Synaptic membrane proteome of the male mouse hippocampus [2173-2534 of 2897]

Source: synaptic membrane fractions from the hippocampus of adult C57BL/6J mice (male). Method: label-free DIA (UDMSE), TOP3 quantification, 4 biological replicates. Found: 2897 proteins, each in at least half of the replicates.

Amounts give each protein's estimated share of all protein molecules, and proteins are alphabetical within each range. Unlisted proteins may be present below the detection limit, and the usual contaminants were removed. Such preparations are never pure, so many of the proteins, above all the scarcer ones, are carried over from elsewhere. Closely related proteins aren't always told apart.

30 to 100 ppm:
gene,annotated in
Abca7,cell membrane and Golgi
Abce1,cytoplasm and mitochondrion
Acap2,endosome membrane and cell membrane
Acsf3,mitochondrion
Actr10,cytoplasm and cytoskeleton
Adcy1,membrane and cell membrane
Adh5,cytoplasm
Ado,
Adsl,
Adss2,cytoplasm and mitochondrion
Ahsa1,cytoplasm and cytosol
Aifm3,mitochondrion
Ak4,mitochondrion
Akr1b1,cytoplasm
Akt3,nucleus and cytoplasm
Aldh9a1,cytoplasm and cytosol
Als2,
Ampd2,
Anxa2,secreted and extracellular space
Apbb1,cell membrane and cytoplasm
Apoa1,secreted
Apoo,mitochondrion and endoplasmic reticulum
Appl2,early endosome membrane and nucleus
Arcn1,cytoplasm and Golgi
Arfgef2,cytoplasm and membrane
Arfgef3,cytoplasmic vesicle and secretory vesicle
Arhgef12,cytoplasm and membrane
Arhgef17,
Arhgef9,cytoplasm and postsynaptic density
Arl15,
Arpc5l,cytoplasm and cytoskeleton
Asap2,cytoplasm and Golgi
Ass1,cytoplasm and cytosol
Atp1a4,cell membrane
Atp6ap2,endoplasmic reticulum and lysosome
Atp8a2,membrane and Golgi
Bahcc1,
Banf1,nucleus and chromosome
Bcas3,nucleus and cytoplasm
Bckdhb,mitochondrion
Bcl9l,nucleus
Bod1l,chromosome
Bub3,nucleus and chromosome
Ca2,cytoplasm and cell membrane
Ca8,
Cab39,cytoplasm
Cacna1s,cell membrane and sarcolemma
Cacnb2,cell membrane and sarcolemma
Cadps2,cytoplasmic vesicle membrane and synapse
Cage1,
Calb2,synapse and cell projection
Camk1d,cytoplasm and nucleus
Caprin1,cytoplasm and cytoplasmic ribonucleoprotein granule
Card11,cytoplasm and membrane raft
Ccar2,nucleus and cytoplasm
Celf2,nucleus and cytoplasm
Cfl2,nucleus and cytoplasm
Chd4,nucleus and cytoplasm
Clcn3,cytoplasmic vesicle and secretory vesicle membrane
Cnn3,
Cnnm2,cell membrane
Cnot1,cytoplasm and p-body
Cntln,cytoplasm and cytoskeleton
Col6a4,secreted and extracellular space
Col6a5,secreted and extracellular space
Col6a6,secreted and extracellular space
Copb2,cytoplasm and cytosol
Copg2,cytoplasm and cytosol
Cops7a,cytoplasm and nucleus
Cpd,cell membrane
Cpne4,
Cpne5,perikaryon and cell projection
Csnk1g1,cytoplasm
Cspg4,cell membrane and apical cell membrane
Ctbp2,nucleus and synapse
Cyfip1,cytoplasm and perinuclear region
Dbt,mitochondrion
Ddah2,cytoplasm and mitochondrion
Ddn,cell projection and dendritic spine membrane
Des,cytoplasm and myofibril
Dgkg,membrane and cytoplasm
Dhrs4,peroxisome
Diaph1,cell membrane and cell projection
Dkk3,secreted
Dlg5,cell junction and cell membrane
Dmxl1,
Dnaja4,membrane
Dnajb5,
Dnajc16,endoplasmic reticulum
Dnajc3,endoplasmic reticulum
Dner,cell membrane
Dnpep,cytoplasm
Dock1,cytoplasm and membrane
Dock7,cell projection and axon
Dock9,endomembrane system
Dpm1,endoplasmic reticulum
Dstn,
Dync1li1,cytoplasm and chromosome
Eea1,cytoplasm and early endosome membrane
Efl1,
Egfr,cell membrane and endoplasmic reticulum
Eif2s3x,cytoplasm and cytosol
Eif4a3,nucleus and cytoplasm
Eif6,cytoplasm and nucleus
Eps8,cytoplasm and cell cortex
Erh,nucleus
Esd,cytoplasm and cytoplasmic vesicle
Espl1,cytoplasm and nucleus
Ethe1,cytoplasm and nucleus
Evl,cytoplasm and cytoskeleton
Exd2,mitochondrion and nucleus
Exoc4,midbody and midbody ring
Exoc7,cytoplasm and cytosol
Fam210b,mitochondrion
Fam234b,membrane and Golgi
Fat3,membrane
Fdx2,mitochondrion
Fmnl1,cytoplasm and cell membrane
Fry,cytoplasm and cytoskeleton
Fyn,cytoplasm and nucleus
Gabarapl2,cytoplasmic vesicle and autophagosome
Gabra4,cell membrane and postsynaptic cell membrane
Galnt5,Golgi
Gars1,cytoplasm and mitochondrion
Gigyf2,
Gmps,cytoplasm and cytosol
Gna14,
Gnat2,cell projection and cilium
Gpc6,cell membrane and secreted
Gprin3,
Gps1,cytoplasm and nucleus
Grik5,cell membrane and postsynaptic cell membrane
Grm4,cell membrane
Gss,
Gtf2i,cytoplasm and nucleus
Gtpbp1,cytoplasm
Guf1,mitochondrion
H1-1,nucleus and chromosome
Hbs1l,cytoplasm
Hdac6,cytoplasm and cytoskeleton
Hint2,mitochondrion
Hk2,mitochondrion and cytoplasm
Hnrnpa0,nucleus
Hnrnpll,
Hsdl2,peroxisome and mitochondrion
Hspa1l,
Htt,cytoplasm and nucleus
Ice1,nucleus and cajal body
Ilk,cell junction and focal adhesion
Ipo7,cytoplasm and nucleus
Itfg1,secreted and membrane
Itgam,cell membrane and membrane raft
Itgb1,cell membrane and cell projection
Jam2,cell membrane and cell junction
Kcna4,cell membrane and cell projection
Kcnab1,cytoplasm and membrane
Kcnc1,cell membrane and cell projection
Khsrp,nucleus and cytoplasm
Kiaa0513,
Kif21b,cytoplasm and cytoskeleton
Kif27,cytoplasm and cytoskeleton
Kif5a,cytoplasm and perinuclear region
Klc1,cell projection and growth cone
Klc2,cytoplasm and cytoskeleton
Lamc1,secreted and extracellular space
Lamtor2,late endosome membrane and lysosome
Lancl1,cytoplasm and cell membrane
Lgmn,lysosome
Lin7b,cell membrane and basolateral cell membrane
Lrrc4c,postsynaptic cell membrane
Lrrc8a,cell membrane and lysosome
Luc7l2,nucleus and nucleoplasm
Lxn,cytoplasm
Magi1,cytoplasm and cell membrane
Manf,secreted and endoplasmic reticulum
Map1lc3a,endomembrane system and cytoplasmic vesicle
Map1s,nucleus and cytoplasm
Map2k2,cytoplasm and membrane
Map3k4,cytoplasm and perinuclear region
Mapk10,cytoplasm and membrane
Mark3,cell membrane and cell projection
Mcf2l,cytoplasm and cell membrane
Me1,cytoplasm
Metap2,cytoplasm
Mia3,endoplasmic reticulum
Mif,secreted and cytoplasm
Mpc2,mitochondrion
Mrpl21,mitochondrion
Mrpl39,mitochondrion
Mrpl46,mitochondrion
Mrpl9,mitochondrion
Mrps18b,mitochondrion
Mrps21,mitochondrion
Mrps23,mitochondrion
Mrps30,mitochondrion
Mrps9,mitochondrion
Mtcl1,lateral cell membrane and apical cell membrane
Mtif2,mitochondrion
Mul1,mitochondrion and peroxisome
Mx1,cytoplasm and nucleus
Myh3,cytoplasm and myofibril
Myo1d,cytoplasm and perikaryon
Naxe,mitochondrion and secreted
Ndufa12,mitochondrion
Ndufa5,mitochondrion
Ndufs4,mitochondrion
Nedd4,cytoplasm and nucleus
Neto2,cell membrane
Nfix,nucleus
Nherf2,endomembrane system and nucleus
Nif3l1,cytoplasm and nucleus
Nlrx1,mitochondrion
Nme1,cytoplasm and nucleus
Nmt1,cytoplasm and cytosol
Nol3,cytoplasm and mitochondrion
Nsg1,membrane and Golgi
Ntrk3,membrane
Nwd1,cytoplasm and cytosol
Ofd1,cytoplasm and cytoskeleton
Olfm3,secreted and synapse
Pacsin3,cytoplasm and cell membrane
Pag1,cell membrane
Pcbp3,cytoplasm
Pcnx3,membrane
Pdcd11,nucleus and nucleolus
Pde1b,cytoplasm and cytosol
Pdk1,mitochondrion
Pea15,cytoplasm
Peak1,cytoplasm and cytoskeleton
Pfn1,cytoplasm and cytoskeleton
Pgls,cytoplasm
Pgm1,cytoplasm
Pip4k2c,endoplasmic reticulum and cytoplasm
Pitpnm1,cytoplasm and Golgi
Pkn1,cytoplasm and nucleus
Plch2,cytoplasm and cell membrane
Plcl2,cytoplasm
Plekhh1,
Plxnc1,membrane
Pmfbp1,cell projection and cilium
Pnpla8,endoplasmic reticulum and mitochondrion
Ppp1r12c,cytoplasm and cytoskeleton
Ppp1r1b,cytoplasm
Ppp6r1,cytoplasm
Prkaa2,cytoplasm and nucleus
Prmt8,cell membrane
Prpf19,nucleus and nucleoplasm
Prpf8,nucleus
Prune2,cytoplasm
Psma7,cytoplasm and nucleus
Psmb4,cytoplasm and nucleus
Psmc3,cytoplasm and nucleus
Psmd2,
Ptk2,cell junction and focal adhesion
Ptrh2,mitochondrion
Pygm,
Rab13,cell membrane and cytoplasmic vesicle membrane
Rab27b,membrane and late endosome
Rab3d,cell membrane
Rab8a,cell membrane and Golgi
Rabep1,cytoplasm and early endosome
Ralb,cell membrane and midbody
Rasa3,
Rasgrp1,cytoplasm and cytosol
Rbm8a,nucleus and cytoplasm
Reep1,membrane and mitochondrion
Rhoc,cell membrane and cleavage furrow
Rhoq,cytoplasm and cell membrane
Rims4,synapse
Rin1,cytoplasm and membrane
Rnf17,cytoplasm and nucleus
Rp2,cell membrane and cell projection
Rpl10l,cytoplasm
Rpl18a,cytoplasm
Rpl35a,cytoplasm
Rps12,nucleus and nucleolus
Rps18,cytoplasm
Rps23,cytoplasm and cytosol
Rps28,cytoplasm and cytosol
Rps5,cytoplasm and nucleus
Rpsa,cell membrane and cytoplasm
Rrbp1,endoplasmic reticulum
Rttn,cytoplasm and cytoskeleton
Ruvbl1,nucleus and nucleoplasm
Ruvbl2,nucleus and nucleoplasm
Sae1,nucleus
Safb,nucleus
Sarm1,cytoplasm and cell projection
Sarnp,nucleus
Scg3,cytoplasmic vesicle and secretory vesicle
Scp2,cytoplasm and peroxisome
Scyl2,cytoplasmic vesicle and clathrin-coated vesicle
Sec31a,cytoplasm and cytoplasmic vesicle
Sec63,endoplasmic reticulum
Sema4a,cell membrane
Sema7a,cell membrane
Septin14,cytoplasm and cytoskeleton
Serpinh1,endoplasmic reticulum
Setd7,nucleus and chromosome
Sgta,cytoplasm and nucleus
Slc20a2,cell membrane and apical cell membrane
Slc25a19,mitochondrion
Slc25a20,mitochondrion
Slc6a5,cell membrane
Slk,cytoplasm
Smarca5,nucleus and chromosome
Smdt1,mitochondrion
Snap23,cell membrane and synapse
Snrpd1,cytoplasm and cytosol
Snx1,endosome membrane and Golgi
Snx2,early endosome membrane and cell projection
Snx27,early endosome membrane and cytoplasm
Spen,nucleus
Spock2,secreted and extracellular space
Spred2,cell membrane and cytoplasmic vesicle
Spryd7,
Srp54,nucleus and cytoplasm
Srrm2,nucleus
Srsf2,nucleus and nucleoplasm
Srsf3,nucleus and cytoplasm
Stard9,cytoplasm and cytoskeleton
Sv2c,cytoplasmic vesicle and secretory vesicle
Svop,cytoplasmic vesicle and secretory vesicle
Szt2,lysosome and peroxisome
Tamm41,mitochondrion
Tanc1,postsynaptic density
Tbc1d10a,cell projection and microvillus
Tex2,endoplasmic reticulum and nucleus
Th,cytoplasm and perinuclear region
Thrap3,nucleus and nucleoplasm
Tiam1,cell junction and cell membrane
Tmcc2,endoplasmic reticulum
Tmem106b,late endosome membrane and lysosome
Tmem143,membrane
Tomm7,mitochondrion
Tra2b,nucleus
Trim32,cytoplasm
Tsc2,lysosome and cytoplasm
Tsg101,cytoplasm and early endosome membrane
Ttc28,cytoplasm and cytoskeleton
Tyro3,cell membrane
U2af2,nucleus
Ube2j1,endoplasmic reticulum
Ube2o,cytoplasm and nucleus
Ubtf,nucleus and nucleolus
Uchl3,cytoplasm
Uqcc2,mitochondrion
Urb1,nucleus and nucleolus
Utp20,nucleus and nucleolus
Vps11,late endosome membrane and lysosome
Vps16,late endosome membrane and lysosome
Vps4a,late endosome membrane and midbody
Vps4b,late endosome membrane
Vps50,recycling endosome and membrane
Wdr20,cytoplasm and nucleus
Wdr41,cytoplasm
Wwc2,cytoplasm and cytosol
Xpnpep1,cytoplasm and cytosol
Xpo1,cytoplasm and nucleus
Ykt6,cytoplasm and cytosol
Zc2hc1a,
Zmym2,nucleus